## Selenop, Selenoprotein P in Mus musculus [P70274]

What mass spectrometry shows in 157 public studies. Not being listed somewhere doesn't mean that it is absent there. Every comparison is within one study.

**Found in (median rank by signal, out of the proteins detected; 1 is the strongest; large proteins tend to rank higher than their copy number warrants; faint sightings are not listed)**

blood plasma  rank 98 of 440 (19 studies, middle half 85 to 110)
synovial fluid  rank 210 of 2000 (1 study)
blood serum  rank 100 of 430 (6 studies, 79 to 150)
amniotic fluid  rank 130 of 530 (1 study)
efferent mesenteric lymph  rank 100 of 350 (1 study)
cerebrospinal fluid  rank 180 of 1100 (7 studies, 94 to 490)
ascites  rank 220 of 1500 (2 studies, 120 to 330)
blood plasma (Mus musculus with Candida albicans)  rank 130 of 450 (1 study)
afferent mesenteric lymph  rank 110 of 330 (1 study)
bronchoalveolar lavage fluid  rank 240 of 1100 (3 studies, 110 to 1300)
urine  rank 270 of 610 (3 studies, 88 to 390)
visceral adipose tissue  rank 1100 of 6300 (2 studies, 400 to 1800)
subcutaneous adipose tissue  rank 1100 of 6200 (2 studies, 380 to 1800)
cerebral microvessels  rank 720 of 2300 (1 study)
feces (microbial community with Mus musculus)  rank 510 of 750 (1 study)
calvaria  rank 1300 of 4600 (1 study)
colon  rank 1800 of 8800 (3 studies, 840 to 5500)
saliva  rank 1200 of 2700 (1 study)
subcutaneous white adipose tissue  rank 1800 of 6100 (3 studies, 1200 to 2800)
epididymal white adipose tissue  rank 1900 of 6200 (3 studies, 1500 to 3000)
right atrium  rank 2200 of 5500 (2 studies, 1900 to 2500)
tendon  rank 1900 of 3600 (1 study)
left atrium  rank 2300 of 5300 (2 studies, 1900 to 2600)
pancreatic islets  rank 2700 of 7200 (2 studies, 2400 to 2900)
diaphragm  rank 2500 of 6100 (1 study)
sciatic nerve  rank 2600 of 6700 (4 studies, 2000 to 4200)
neuroblastoma tumor  rank 3000 of 8200 (2 studies)
pancreas  rank 3000 of 7900 (1 study)
thoracic aorta  rank 3200 of 7900 (1 study)
heart  rank 2500 of 4700 (9 studies, middle half 2100 to 3000)
liver  rank 2800 of 5700 (40 studies, middle half 2300 to 3600)
brown adipose tissue  rank 2700 of 5300 (6 studies, 1800 to 3900)
quadriceps muscle  rank 2500 of 4000 (1 study)
muscle  rank 2400 of 3500 (1 study)
left ventricle  rank 2900 of 4800 (3 studies, 2000 to 3200)
mammary xenograft tumor (Homo sapiens with Mus musculus)  rank 3800 of 8100 (1 study)
kidney  rank 3500 of 6600 (8 studies, middle half 2800 to 4300)
skeletal muscle  rank 2900 of 4600 (5 studies, 2000 to 3900)
heart left ventricle  rank 3100 of 5100 (1 study)
paw skin  rank 3600 of 6900 (2 studies, 3300 to 3900)
brain endothelial cells  rank 3000 of 4300 (1 study)
pelvis  rank 3600 of 6100 (1 study)
right ventricle  rank 3200 of 4900 (3 studies, 2300 to 3400)
testis  rank 4400 of 8900 (2 studies, 2600 to 6100)
intestine  rank 4200 of 7800 (2 studies, 4000 to 4300)
adipose tissue  rank 3800 of 6500 (1 study)
gonadal adipose tissue  rank 3800 of 6400 (1 study)
lung  rank 3800 of 6300 (7 studies, 1000 to 5300)
ovary  rank 3900 of 5900 (1 study)
kidney tubules  rank 4200 of 6600 (1 study)
forearm bone  rank 4300 of 6400 (1 study)
IMG microglial cells  rank 4800 of 7300 (1 study)
liver sinusoidal endothelial cells  rank 4600 of 6500 (1 study)
stomach  rank 5100 of 8000 (2 studies, 4800 to 5400)
cerebral cortex  rank 5500 of 8600 (1 study)
dorsal root ganglion  rank 5700 of 8800 (2 studies, 5100 to 6400)
brain  rank 5600 of 8200 (2 studies, 4000 to 7100)

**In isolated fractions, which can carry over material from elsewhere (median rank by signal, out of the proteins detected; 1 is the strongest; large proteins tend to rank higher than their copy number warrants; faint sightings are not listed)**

blood serum, VLDL  rank 69 of 960 (1 study)
blood plasma, extracellular vesicles  rank 95 of 1700 (2 studies, 35 to 160)
reprogrammed hepatocytes, culture medium  rank 99 of 1700 (1 study)
blood serum, glycoprotein enrichment  rank 68 of 600 (1 study)
blood serum, HDL  rank 75 of 610 (1 study)
blood serum, depleted of abundant proteins  rank 87 of 780 (3 studies, 44 to 130)
primary hepatocytes, culture medium  rank 230 of 2900 (1 study)
pancreatic cancer cells, culture medium  rank 670 of 2800 (1 study)
brain microvessels, microvascular fragments  rank 2400 of 9100 (1 study)

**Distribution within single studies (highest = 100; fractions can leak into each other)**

sciatic nerve 100, paw skin 55, dorsal root ganglion 36

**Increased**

low-quality vs standard-quality feeder layer, medium at 16 h [conditioned medium of lethally irradiated mouse 3T3-J2 fibroblast feeder cells]: 3.6-fold (n=3)
Compound 27 Elovl1 inhibitor (7 days) vs vehicle [membrane fraction of bone marrow cells from INR leukemic mice co-cultured with bone marrow endothelial cells]: 2.6-fold (n=3)
high-fat diet vs normal chow diet [interscapular brown adipose tissue of mice]: 1.9-fold (n=4)
diet-induced obesity (high-fat diet) vs normal chow control [brown adipose tissue of adult male C57BL/6J mice]: 1.6-fold (n=6)
DSS colitis day 10 vs healthy [decellularized extracellular matrix of colon from mice]: 2.7-fold (n=5)
heterozygous Chchd10 mutant knock-in vs wild type [heart tissue of mice]: 1.3-fold (n=4)
high-fat diet-induced obesity vs chow-fed control [inguinal white adipose tissue of adult male C57BL/6J mice]: 2.4-fold (n=5)
unilateral ureteral obstruction vs sham operation [kidney of adult mice]: 2.1-fold (n=5)
30% caloric restriction vs ad libitum feeding, both with vehicle [kidney of adult male C57Bl6 mice]: quantified only in restriction + vehicle (n=5)
4 weeks vs 1 week of age [kidney of C57BL/6J mice]: 1.8-fold (n=10)
CDAHFD vs regular chow [liver of mice]: 1.7-fold (n=6)
high-fat diet vs normal chow diet [liver of mice]: 1.6-fold (n=8)
bleomycin (21 days) vs PBS, in wild type [lung of adult C57BL/6J mice]: 1.9-fold (n=3)
cerulein-induced acute pancreatitis vs sham [pancreas of mice]: 2-fold (n=6)
Pkp2 conditional knockout vs control [right ventricle of mice]: 1.3-fold (n=5)
8 weeks vs 4 weeks of age [spleen of C57BL/6J mice]: 1.6-fold (n=10)
corneal abrasion (18 h) vs basal, in Pax6+/- mutant mice [tears of adult female mice]: quantified only in Female mutant abraded (n=5)
corneal abrasion (18 h) vs basal, in Pax6+/- mutant mice [tears of adult male mice]: 2.2-fold (n=5)
proximal tubule megalin deletion vs Cre-negative control, before cardiac arrest and CPR [24 h urine collections from adult LRP2(fl/fl);apoE-Cre mice]: 11-fold (n=2)

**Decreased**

day 15 vs day 13 [amniotic fluid of mouse fetuses]: 1.7-fold (n=3)
Candida albicans infection vs naive, in wild-type mice [blood plasma of C57BL/6J wild-type mice]: 1.6-fold (n=6)
yeast infection (72 h) vs naive, in wild-type mice [blood plasma of 8-week-old C57BL/6J wild-type mice]: 1.6-fold (n=6)
5 days after Trypanosoma brucei brucei infection vs before infection, in control Black mice [blood plasma of C57BL/6 (Black) mice]: 3.4-fold (n=4)
5 days after Trypanosoma brucei brucei infection vs before infection, in haptoglobin-knockout mice [blood plasma of haptoglobin-knockout mice]: 2.3-fold (n=4)
12 days after Trypanosoma brucei brucei infection vs before infection, in haptoglobin-knockout mice [blood plasma of haptoglobin-knockout mice]: 1.8-fold (n=3)
malaria-associated ARDS at 9 days post-infection vs uninfected control [serum of adult male DBA/2 mice]: 1.6-fold (n=4)
malaria-associated ARDS at 7 days post-infection vs uninfected control [TCA/acetone-precipitated serum of adult male DBA/2 mice]: 2.9-fold (n=4)
malaria-associated ARDS at 9 days post-infection vs uninfected control [TCA/acetone-precipitated serum of adult male DBA/2 mice]: 2.4-fold (n=4)
TGFB1 vs untreated, in wild-type hepatocytes [conditioned medium (secretome) of cultured wild-type mouse hepatocytes]: quantified only in WT control (n=4)
wild-type Citrobacter rodentium infection vs uninfected [intestinal epithelial cells isolated from the colon of mice]: 1.4-fold (n=2)
hepatocyte Tsc1 knockout with RagA GTP vs wild type [livers of adult female mice after 24 h fasting]: 1.6-fold (n=4)
Adh5 knockout vs wild type, both bleomycin-treated [lung of adult C57BL/6J mice]: 1.8-fold (n=3)
BB94 vs DMSO [conditioned medium of cultured pancreatic cancer cells derived from KPCP mouse tumors]: 1.8-fold (n=3)
24 h 2D culture of primary hepatocytes vs whole liver [primary hepatocytes isolated from liver of adult male C57BL/6NTac mice and 2D-cultured vs liver of adult male C57BL/6NTac mice]: 2.2-fold (n=8)

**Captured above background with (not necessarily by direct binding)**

LysoTag (L+) lysosome IP vs control (L-) IP [lysosome immunoprecipitates from liver of adult mice]: 56-fold (n=3)

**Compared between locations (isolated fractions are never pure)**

brain capillary fraction vs whole brain lysate [Mus musculus]: quantified only in brain capillaries (n=4)
kidney vs brain [Mus musculus]: 1.9-fold higher (n=2)
left atrium vs left ventricle [heart tissue of mice]: 1.6-fold higher (n=3)
right atrium vs right ventricle [heart tissue of mice]: 2.5-fold higher (n=3)